Title: DCAF1 co-immunoprecipitation versus control IgG in human JJN3 myeloma cells treated with VPR08 (300)

JJN3 multiple myeloma cells were exposed to the higher of two doses of VPR08, an analogue of the reported DCAF1 kinase inhibitor B32B3 that behaves as a microtubule destabiliser. DCAF1 (VPRBP), a substrate receptor of CUL4–DDB1 E3 ubiquitin ligases, was then immunoprecipitated. The proteins it pulled down were compared with those captured by a matched control IgG, to pick out specific binding partners.

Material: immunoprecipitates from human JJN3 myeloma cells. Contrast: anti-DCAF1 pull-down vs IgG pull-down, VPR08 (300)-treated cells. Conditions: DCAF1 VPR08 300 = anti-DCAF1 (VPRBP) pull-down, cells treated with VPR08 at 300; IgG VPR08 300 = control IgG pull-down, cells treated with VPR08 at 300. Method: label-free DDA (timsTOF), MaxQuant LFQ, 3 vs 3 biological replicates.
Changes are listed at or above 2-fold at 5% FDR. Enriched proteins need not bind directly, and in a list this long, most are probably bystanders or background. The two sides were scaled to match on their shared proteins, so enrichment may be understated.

Of 1589 proteins tested, 148 were enriched.

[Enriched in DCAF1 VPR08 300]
Symbol	Protein	Fold change	Replicates agreeing
DDB1	DNA damage-binding protein 1	12x	3/3
UBR5	E3 ubiquitin-protein ligase UBR5	11x	3/3
TPX2	Targeting protein for Xklp2	7.6x	3/3
ZC3H14	Zinc finger CCCH domain-containing protein 14	6.4x	3/3
DDX27	Probable ATP-dependent RNA helicase DDX27	5.6x	3/3
EIF4ENIF1	Eukaryotic translation initiation factor 4E transporter	5.1x	3/3
KHSRP	Far upstream element-binding protein 2	5x	3/3
SRPK2	SRSF protein kinase 2	4.6x	3/3
CEP170	Centrosomal protein of 170 kDa	4.2x	3/3
NCOR1	Nuclear receptor corepressor 1	4.2x	3/3
RBM28	RNA-binding protein 28	4.1x	3/3
PRRC2A	Protein PRRC2A	3.9x	3/3
FTSJ3	pre-rRNA 2'-O-ribose RNA methyltransferase FTSJ3	3.7x	3/3
GRSF1	G-rich sequence factor 1	3.7x	3/3
ZNF622	Cytoplasmic 60S subunit biogenesis factor ZNF622	3.6x	3/3
PPIA	Peptidyl-prolyl cis-trans isomerase A	3.6x	3/3
AKAP9	A-kinase anchor protein 9	3.5x	3/3
WBP11	WW domain-binding protein 11	3.5x	3/3
DIDO1	Death-inducer obliterator 1	3.4x	3/3
MORF4L1	Mortality factor 4-like protein 1	3.4x	3/3
ACTR5	Actin-related protein 5	3.3x	3/3
SART1	U4/U6.U5 tri-snRNP-associated protein 1	3.3x	3/3
THOC1	THO complex subunit 1	3.2x	3/3
CHD3	Chromodomain-helicase-DNA-binding protein 3	3.2x	3/3
SUGP1	SURP and G-patch domain-containing protein 1	3.2x	3/3
DENND4C	DENN domain-containing protein 4C	3.2x	3/3
SON	Protein SON	3.1x	3/3
ZNF638	Zinc finger protein 638	3.1x	3/3
ANKS1A	Ankyrin repeat and SAM domain-containing protein 1A	3.1x	3/3
PPP4R1	Serine/threonine-protein phosphatase 4 regulatory subunit 1	3.1x	3/3
KIF21A	Kinesin-like protein KIF21A	3.1x	3/3
TNKS1BP1	182 kDa tankyrase-1-binding protein	3x	3/3
PRRC2B	Protein PRRC2B	3x	3/3
DDX50	ATP-dependent RNA helicase DDX50	3x	3/3
CSTF2T	Cleavage stimulation factor subunit 2 tau variant	2.9x	3/3
NOLC1	Nucleolar and coiled-body phosphoprotein 1	2.9x	3/3
UTP3	Something about silencing protein 10	2.9x	3/3
NELFE	Negative elongation factor E	2.8x	3/3
GEMIN7	Gem-associated protein 7	2.8x	3/3
PRPF3	U4/U6 small nuclear ribonucleoprotein Prp3	2.8x	3/3
TPD52L2	Tumor protein D54	2.8x	3/3
RRP1B	Ribosomal RNA processing protein 1 homolog B	2.8x	3/3
HIP1R	Huntingtin-interacting protein 1-related protein	2.8x	3/3
HDLBP	Vigilin	2.8x	3/3
H1-2	Histone H1.2	2.8x	3/3
NOP2	28S rRNA (cytosine(4447)-C(5))-methyltransferase	2.8x	3/3
OGA	Protein O-GlcNAcase	2.7x	3/3
MAP3K2	Mitogen-activated protein kinase kinase kinase 2	2.7x	3/3
CACTIN	Splicing factor Cactin	2.7x	3/3
ARHGEF18	Rho guanine nucleotide exchange factor 18	2.7x	3/3
SF3B5	Splicing factor 3B subunit 5	2.7x	3/3
PCNP	PEST proteolytic signal-containing nuclear protein	2.7x	3/3
MAP4	Microtubule-associated protein 4	2.7x	3/3
ISY1	Pre-mRNA-splicing factor ISY1 homolog	2.6x	3/3
UTP18	U3 small nucleolar RNA-associated protein 18 homolog	2.6x	3/3
FUBP3	Far upstream element-binding protein 3	2.6x	3/3
MTCL1	Microtubule cross-linking factor 1	2.6x	3/3
POP1	Ribonucleases P/MRP protein subunit POP1	2.5x	3/3
EBNA1BP2	Probable rRNA-processing protein EBP2	2.5x	3/3
NOP16	Nucleolar protein 16	2.5x	3/3
RPL35	Large ribosomal subunit protein uL29	2.5x	3/3
STAU2	Double-stranded RNA-binding protein Staufen homolog 2	2.4x	3/3
MDC1	Mediator of DNA damage checkpoint protein 1	2.4x	3/3
TIMELESS	Protein timeless homolog	2.4x	3/3
RBM15	RNA-binding protein 15	2.4x	3/3
IRF3	Interferon regulatory factor 3	2.4x	3/3
BUB1B	Mitotic checkpoint serine/threonine-protein kinase BUB1 beta	2.4x	3/3
PBRM1	Protein polybromo-1	2.4x	3/3
ANAPC1	Anaphase-promoting complex subunit 1	2.4x	3/3
SH3GLB1	Endophilin-B1	2.4x	3/3
NUP153	Nuclear pore complex protein Nup153	2.3x	3/3
H1-5	Histone H1.5	2.3x	3/3
DPY30	Protein dpy-30 homolog	2.3x	3/3
BRD7	Bromodomain-containing protein 7	2.3x	3/3
SRRT	Serrate RNA effector molecule homolog	2.3x	3/3
PSMB10	Proteasome subunit beta type-10	2.3x	3/3
MAP7D1	MAP7 domain-containing protein 1	2.3x	3/3
PHF3	PHD finger protein 3	2.3x	3/3
FKBP15	FK506-binding protein 15	2.2x	3/3
UFD1	Ubiquitin recognition factor in ER-associated degradation protein 1	2.2x	3/3
PRRC2C	Protein PRRC2C	2.2x	3/3
EEF1E1	Eukaryotic translation elongation factor 1 epsilon-1	2.2x	3/3
NAP1L4	Nucleosome assembly protein 1-like 4	2.2x	3/3
NBN	Nibrin	2.2x	3/3
NUP214	Nuclear pore complex protein Nup214	2.2x	3/3
ZCCHC8	Zinc finger CCHC domain-containing protein 8	2.2x	3/3
SNW1	SNW domain-containing protein 1	2.2x	3/3
POLR2A	DNA-directed RNA polymerase II subunit RPB1	2.2x	3/3
PPFIA1	Liprin-alpha-1	2.1x	3/3
GOSR1	Golgi SNAP receptor complex member 1	2.1x	3/3
PDCD11	Protein RRP5 homolog	2.1x	3/3
GATAD2A	Transcriptional repressor p66-alpha	2.1x	3/3
DDX52	Probable ATP-dependent RNA helicase DDX52	2.1x	3/3
RBBP5	Retinoblastoma-binding protein 5	2.1x	3/3
MKRN2	E3 ubiquitin-protein ligase makorin-2	2.1x	3/3
RPAP3	RNA polymerase II-associated protein 3	2.1x	3/3
RPL39/RPL39P5	Large ribosomal subunit protein eL39	2.1x	3/3
SSRP1	FACT complex subunit SSRP1	2.1x	3/3
POLDIP3	Polymerase delta-interacting protein 3	2.1x	3/3
RBM3	RNA-binding protein 3	2.1x	3/3
PCM1	Pericentriolar material 1 protein	2.1x	3/3
UBAP2L	Ubiquitin-associated protein 2-like	2.1x	3/3
DDX10	Probable ATP-dependent RNA helicase DDX10	2.1x	3/3
ZC3HAV1	Zinc finger CCCH-type antiviral protein 1	2x	3/3
TBC1D5	TBC1 domain family member 5	2x	3/3
TOP1	DNA topoisomerase 1	2x	3/3
ZC3H7A	Zinc finger CCCH domain-containing protein 7A	2x	3/3
LSM7	U6 snRNA-associated Sm-like protein LSm7	2x	2/2
HAUS8	HAUS augmin-like complex subunit 8	2x	3/3
FIP1L1	Pre-mRNA 3'-end-processing factor FIP1	2x	3/3
ARHGEF6	Rho guanine nucleotide exchange factor 6	2x	3/3
RACGAP1	Rac GTPase-activating protein 1	2x	3/3
CHERP	Calcium homeostasis endoplasmic reticulum protein	2x	3/3
RBM17	Splicing factor 45	2x	3/3
DEF6	Differentially expressed in FDCP 6 homolog	2x	3/3
RPAP1	RNA polymerase II-associated protein 1	2x	3/3

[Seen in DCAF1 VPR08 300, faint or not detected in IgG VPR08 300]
Gene name	Name	Replicates detected
DDA1	DET1- and DDB1-associated protein 1	3/3
EIF1	Eukaryotic translation initiation factor 1	3/3
H2AC6/H2AC25/H2AC4	Histone H2A type 1-C	3/3
SAP18	Histone deacetylase complex subunit SAP18	3/3
LSM12	Protein LSM12	3/3
ELOA	Elongin-A	3/3
CARMIL1	F-actin-uncapping protein LRRC16A	3/3
AP3S1	AP-3 complex subunit sigma-1	3/3
SDF4	45 kDa calcium-binding protein	3/3
LSM14B	Protein LSM14 homolog B	3/3
NIFK	MKI67 FHA domain-interacting nucleolar phosphoprotein	3/3
MAGED2	Melanoma-associated antigen D2	3/3
DDX54	ATP-dependent RNA helicase DDX54	3/3
TSC2	Tuberin	3/3
SENP7	Sentrin-specific protease 7	3/3
CHLSN	Protein cholesin	3/3
ALKBH5	RNA demethylase ALKBH5	3/3
CHRAC1	Chromatin accessibility complex protein 1	3/3
ZNF326	DBIRD complex subunit ZNF326	3/3
ZC3H4	Zinc finger CCCH domain-containing protein 4	3/3
LUC7L	Putative RNA-binding protein Luc7-like 1	3/3
MAP2	Microtubule-associated protein 2	3/3
UBAP2	Ubiquitin-associated protein 2	3/3
AKAP13	A-kinase anchor protein 13	3/3
PDCD2	Programmed cell death protein 2	3/3
ARGLU1	Arginine and glutamate-rich protein 1	3/3
ESF1	ESF1 homolog	3/3
EIF2B5	Translation initiation factor eIF2B subunit epsilon	3/3
MKI67	Proliferation marker protein Ki-67	3/3
GPATCH4	G patch domain-containing protein 4	3/3
CARM1	Histone-arginine methyltransferase CARM1	3/3
CTCF	Transcriptional repressor CTCF	3/3

DDB1, DDA1 and UBR5 are among the strongest hits, consistent with DCAF1 sitting in both a CUL4–DDB1 ligase and the UBR5-containing EDVP complex. A broad set of RNA processing, splicing and nucleolar proteins is also enriched, which may reflect indirect association through RNA or chromatin rather than direct binding. Enrichment over IgG describes the DCAF1 interactome in treated cells and is not a direct measure of drug-induced changes.